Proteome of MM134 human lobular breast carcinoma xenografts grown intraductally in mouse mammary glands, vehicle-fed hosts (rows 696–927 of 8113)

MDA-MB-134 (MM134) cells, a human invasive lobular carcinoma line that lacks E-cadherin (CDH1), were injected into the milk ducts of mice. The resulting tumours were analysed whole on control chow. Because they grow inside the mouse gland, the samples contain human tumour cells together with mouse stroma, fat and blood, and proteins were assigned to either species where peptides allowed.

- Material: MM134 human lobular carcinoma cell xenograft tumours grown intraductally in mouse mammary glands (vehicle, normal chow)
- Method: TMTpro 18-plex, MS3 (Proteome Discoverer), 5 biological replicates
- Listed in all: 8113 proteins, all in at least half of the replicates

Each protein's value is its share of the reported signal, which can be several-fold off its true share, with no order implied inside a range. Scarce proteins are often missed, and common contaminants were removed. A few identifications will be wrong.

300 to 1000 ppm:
- Alanine--tRNA ligase, cytoplasmic (AARS1)
- ATP-binding cassette sub-family F member 1 (ABCF1)
- Short-chain specific acyl-CoA dehydrogenase, mitochondrial (ACADS)
- Acetyl-CoA acetyltransferase, mitochondrial (ACAT1)
- Peroxisomal acyl-coenzyme A oxidase 2 (ACOX2)
- 4-trimethylaminobutyraldehyde dehydrogenase (Aldh9a1) from Mus musculus
- Apolipoprotein E (Apoe) from Mus musculus
- Arfaptin-2 (ARFIP2)
- Asporin (Aspn) from Mus musculus
- Bcl-2-associated transcription factor 1 (BCLAF1)
- Flavin reductase (NADPH) (BLVRB)
- 3'(2'),5'-bisphosphate nucleotidase 1 (BPNT1)
- Cysteine--tRNA ligase, cytoplasmic (CARS1)
- Cell division cycle 5-like protein (CDC5L)
- CDKN2A-interacting protein (CDKN2AIP)
- Chromosome alignment-maintaining phosphoprotein 1 (CHAMP1)
- Charged multivesicular body protein 4b (CHMP4B)
- Tetranectin (Clec3b) from Mus musculus
- COP9 signalosome complex subunit 2 (COPS2)
- COP9 signalosome complex subunit 4 (Cops4) from Mus musculus
- Ubiquinone biosynthesis protein COQ9, mitochondrial (COQ9)
- Casein kinase II subunit beta (CSNK2B)
- Cysteine and glycine-rich protein 1 (CSRP1)
- Cathepsin B (Ctsb) from Mus musculus
- Aspartate--tRNA ligase, cytoplasmic (DARS1)
- Dynactin subunit 2 (DCTN2)
- Density-regulated protein (DENR)
- DNA fragmentation factor subunit alpha (DFFA)
- Dihydrolipoyllysine-residue succinyltransferase component of 2-oxoglutarate dehydrogenase complex, mitochondrial (DLST)
- Deoxyuridine 5'-triphosphate nucleotidohydrolase, mitochondrial (DUT)
- Translation initiation factor eIF2B subunit alpha (EIF2B1)
- Eukaryotic translation initiation factor 4B (EIF4B)
- Epithelial cell adhesion molecule (EPCAM)
- Epoxide hydrolase 1 (EPHX1)
- Endoplasmic reticulum metallopeptidase 1 (ERMP1)
- Electron transfer flavoprotein subunit beta (ETFB)
- Exosome complex component RRP4 (EXOSC2)
- Exosome complex component RRP42 (EXOSC7)
- Flap endonuclease 1 (FEN1)
- Filamin-B (Flnb) from Mus musculus
- Fibronectin (Fn1) from Mus musculus
- Lysosomal acid glucosylceramidase (GBA1)
- Lactoylglutathione lyase (GLO1)
- Glucosamine 6-phosphate N-acetyltransferase (GNPNAT1)
- Golgin subfamily A member 4 (GOLGA4)
- Gephyrin (Gphn) from Mus musculus
- Glutathione S-transferase kappa 1 (GSTK1)
- GTP-binding protein 4 (GTPBP4)
- Heterogeneous nuclear ribonucleoprotein U-like protein 1 (HNRNPUL1)
- Heat shock cognate 71 kDa protein (HSPA8)
- Ras GTPase-activating-like protein IQGAP1 (Iqgap1) from Mus musculus
- IST1 homolog (IST1)
- Integrin alpha-M (Itgam) from Mus musculus
- KH domain-containing, RNA-binding, signal transduction-associated protein 1 (KHDRBS1)
- Kinesin-like protein KIF13B (KIF13B)
- Keratin, type II cytoskeletal 8 (KRT8)
- Leucine--tRNA ligase, cytoplasmic (LARS1)
- Protein LRATD2 (LRATD2)
- U6 snRNA-associated Sm-like protein LSm2 (LSM2)
- Core histone macro-H2A.1 (MACROH2A1)
- Mitogen-activated protein kinase 1 (MAPK1)
- DNA replication licensing factor MCM3 (MCM3)
- DNA replication licensing factor MCM5 (MCM5)
- Large ribosomal subunit protein uL11m (MRPL11)
- Exosome RNA helicase MTR4 (MTREX)
- Myosin-binding protein C, fast-type (Mybpc2) from Mus musculus
- Alpha-N-acetylgalactosaminidase (NAGA)
- Gamma-soluble NSF attachment protein (NAPG)
- ATP-dependent (S)-NAD(P)H-hydrate dehydratase (NAXD)
- NADH dehydrogenase [ubiquinone] 1 beta subcomplex subunit 10 (NDUFB10)
- Nucleolar and coiled-body phosphoprotein 1 (NOLC1)
- 5'-nucleotidase domain-containing protein 1 (NT5DC1)
- Cancer-related nucleoside-triphosphatase (NTPCR)
- Protein disulfide-isomerase (P4hb) from Mus musculus
- RNA polymerase II-associated factor 1 homolog (PAF1)
- Phosphoenolpyruvate carboxykinase [GTP], mitochondrial (PCK2)
- Prefoldin subunit 2 (PFDN2)
- ATP-dependent 6-phosphofructokinase, liver type (PFKL)
- 6-phosphogluconolactonase (PGLS)
- Phosphopentomutase (PGM2)
- Plasminogen (Plg) from Mus musculus
- Perilipin-1 (Plin1) from Mus musculus
- Proline-rich protein PRCC (PRCC)
- Glutamine--tRNA ligase (QARS1)
- Ras-related protein Rab-8A (RAB8A)
- Ras-related protein Rap-1b (RAP1B)
- RNA-binding protein 8A (RBM8A)
- Rho-related GTP-binding protein RhoB (RHOB)
- Mitochondrial Rho GTPase 2 (RHOT2)
- Large ribosomal subunit protein uL22 (RPL17)
- Small ribosomal subunit protein uS17 (RPS11)
- Small ribosomal subunit protein uS8 (RPS15A)
- Small ribosomal subunit protein uS12 (RPS23)
- Protein transport protein Sec16A (SEC16A)
- SERPINE1 mRNA-binding protein 1 (SERBP1)
- SWI/SNF complex subunit SMARCC2 (SMARCC2)
- U2 small nuclear ribonucleoprotein B'' (SNRPB2)
- SNW domain-containing protein 1 (SNW1)
- Sorting nexin-6 (Snx6) from Mus musculus
- Spectrin beta chain, non-erythrocytic 2 (SPTBN2)
- Splicing regulatory glutamine/lysine-rich protein 1 (SREK1)
- Serine/arginine-rich splicing factor 7 (Srsf7) from Mus musculus
- Sushi domain-containing protein 2 (SUSD2)
- Synaptotagmin-like protein 1 (SYTL1)
- Deoxyribonuclease TATDN1 (TATDN1)
- F-box-like/WD repeat-containing protein TBL1XR1 (TBL1XR1)
- Trans-Golgi network integral membrane protein 2 (TGOLN2)
- Transmembrane emp24 domain-containing protein 4 (Tmed4) from Mus musculus
- Mitochondrial import receptor subunit TOM70 (TOMM70)
- Tropomyosin alpha-1 chain (Tpm1) from Mus musculus
- Tropomyosin beta chain (TPM2)
- Transformer-2 protein homolog beta (TRA2B)
- Tetratricopeptide repeat protein 1 (TTC1)
- Elongation factor Tu, mitochondrial (TUFM)
- Thioredoxin (Txn) from Mus musculus
- Thioredoxin domain-containing protein 17 (TXNDC17)
- Cytochrome b-c1 complex subunit 7 (UQCRB)
- Wings apart-like protein homolog (WAPL)
- 14-3-3 protein beta/alpha (YWHAB)
- CAAX prenyl protease 1 homolog (ZMPSTE24)

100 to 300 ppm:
- Cytosolic acyl coenzyme A thioester hydrolase (ACOT7)
- Alpha-actinin-1 (ACTN1)
- Alpha-actinin-4 (ACTN4)
- Acylphosphatase-1 (ACYP1)
- AH receptor-interacting protein (AIP)
- Fructose-bisphosphate aldolase A (ALDOA)
- Fructose-bisphosphate aldolase C (ALDOC)
- Annexin A1 (Anxa1) from Mus musculus
- Acylamino-acid-releasing enzyme (APEH)
- MICOS complex subunit MIC27 (APOOL)
- ADP-ribosylation factor 4 (ARF4)
- AT-rich interactive domain-containing protein 1A (ARID1A)
- Isoaspartyl peptidase/L-asparaginase (ASRGL1)
- Sodium/potassium-transporting ATPase subunit alpha-1 (ATP1A1)
- Bleomycin hydrolase (BLMH)
- eIF5-mimic protein 2 (BZW1)
- Multifunctional protein CAD (CAD)
- Caprin-1 (CAPRIN1)
- Coiled-coil domain-containing protein 12 (CCDC12)
- Complement factor I (Cfi) from Mus musculus
- Calponin-1 (Cnn1) from Mus musculus
- COP9 signalosome complex subunit 3 (Cops3) from Mus musculus
- Cellular retinoic acid-binding protein 1 (CRABP1)
- Citrate synthase, mitochondrial (CS)
- Cleavage stimulation factor subunit 1 (CSTF1)
- Cystathionine gamma-lyase (CTH)
- NADH-cytochrome b5 reductase 3 (Cyb5r3) from Mus musculus
- Drebrin-like protein (DBNL)
- Dihydrolipoyl dehydrogenase, mitochondrial (Dld) from Mus musculus
- Dipeptidyl peptidase 2 (DPP7)
- Cytoplasmic dynein 1 heavy chain 1 (DYNC1H1)
- Dynein light chain 1, cytoplasmic (DYNLL1)
- Bis(5'-adenosyl)-triphosphatase (FHIT)
- Ferritin light chain 1 (Ftl1) from Mus musculus
- Alpha-ketoglutarate-dependent dioxygenase FTO (FTO)
- Lysosomal alpha-glucosidase (GAA)
- Rab GDP dissociation inhibitor alpha (GDI1)
- Rab GDP dissociation inhibitor beta (GDI2)
- Guanine nucleotide-binding protein G(o) subunit alpha (GNAO1)
- Glutathione peroxidase 3 (Gpx3) from Mus musculus
- Glutathione synthetase (GSS)
- Glutathione S-transferase Mu 2 (GSTM2)
- Heme-binding protein 2 (HEBP2)
- High mobility group protein B2 (HMGB2)
- Hydroxymethylglutaryl-CoA lyase, mitochondrial (HMGCL)
- Peroxisomal multifunctional enzyme type 2 (Hsd17b4) from Mus musculus
- Isocitrate dehydrogenase [NADP], mitochondrial (Idh2) from Mus musculus
- Inositol 1,4,5-trisphosphate-gated calcium channel ITPR2 (ITPR2)
- Jupiter microtubule associated homolog 1 (JPT1)
- Laminin subunit beta-2 (Lamb2) from Mus musculus
- Methionine adenosyltransferase 2 subunit beta (MAT2B)
- Methyltransferase-like 26 (METTL26)
- Large ribosomal subunit protein mL44 (MRPL44)
- Large ribosomal subunit protein mL62 (MRPL58)
- Myosin-11 (Myh11) from Mus musculus
- Myosin-14 (MYH14)
- Unconventional myosin-Vb (MYO5B)
- NAD(P)H-hydrate epimerase (NAXE)
- NADH dehydrogenase [ubiquinone] flavoprotein 2, mitochondrial (NDUFV2)
- H/ACA ribonucleoprotein complex subunit 2 (NHP2)
- Nucleoside diphosphate kinase A (NME1)
- Nucleolar protein 58 (NOP58)
- Nuclear pore complex protein Nup214 (NUP214)
- Nuclear transport factor 2 (NUTF2)
- 2-oxoglutarate dehydrogenase complex component E1 (OGDH)
- Platelet-activating factor acetylhydrolase IB subunit alpha1 (PAFAH1B3)
- Protein disulfide-isomerase A4 (Pdia4) from Mus musculus
- Phosphoglucomutase-1 (PGM1)
- Phosphatidylinositol transfer protein beta isoform (PITPNB)
- Pinin (PNN)
- Serine/threonine-protein phosphatase 2A 56 kDa regulatory subunit alpha isoform (PPP2R5A)
- cAMP-dependent protein kinase type I-alpha regulatory subunit (PRKAR1A)
- Prostaglandin E synthase 2 (PTGES2)
- Transcriptional regulator protein Pur-beta (PURB)
- Ras-related protein Rab-1B (Rab1b) from Mus musculus
- Ras-related protein Rab-35 (RAB35)
- RNA-binding protein Raly (Raly) from Mus musculus
- Histone-binding protein RBBP7 (RBBP7)
- E3 ubiquitin-protein ligase BRE1A (RNF20)
- Aminopeptidase B (RNPEP)
- Large ribosomal subunit protein eL19 (RPL19)
- SUMO-activating enzyme subunit 1 (SAE1)
- Lysosome membrane protein 2 (SCARB2)
- 45 kDa calcium-binding protein (SDF4)
- Protein transport protein Sec31A (SEC31A)
- Septin-9 (SEPTIN9)
- Alpha-1-antitrypsin 1-2 (Serpina1b) from Mus musculus
- Leukocyte elastase inhibitor (SERPINB1)
- Serpin B6 (Serpinb6) from Mus musculus
- Structural maintenance of chromosomes protein 4 (SMC4)
- Staphylococcal nuclease domain-containing protein 1 (SND1)
- U1 small nuclear ribonucleoprotein C (SNRPC)
- Sorting nexin-12 (Snx12) from Mus musculus
- Translocon-associated protein subunit alpha (SSR1)
- Succinate--CoA ligase [ADP-forming] subunit beta, mitochondrial (SUCLA2)
- TBC1 domain family member 15 (TBC1D15)
- Transcription elongation factor A protein-like 3 (TCEAL3)
- Thimet oligopeptidase (THOP1)
- Transmembrane emp24 domain-containing protein 2 (TMED2)
- Thiol S-methyltransferase TMT1A (TMT1A)
- Thioredoxin-related transmembrane protein 1 (TMX1)
- Torsin-1A-interacting protein 2 (TOR1AIP2)
- Tumor protein D54 (TPD52L2)
- Trafficking protein particle complex subunit 3 (TRAPPC3)
- E3 ubiquitin/ISG15 ligase TRIM25 (TRIM25)
- Tubulin--tyrosine ligase-like protein 12 (TTLL12)
- Ubiquitin-like modifier-activating enzyme 1 (Uba1) from Mus musculus
- SUMO-conjugating enzyme UBC9 (UBE2I)
- Ubiquitin-conjugating enzyme E2 L3 (UBE2L3)
- Cytochrome b-c1 complex subunit 6, mitochondrial (UQCRH)
- WD repeat-containing protein 1 (WDR1)
- Zinc finger C2HC domain-containing protein 1A (ZC2HC1A)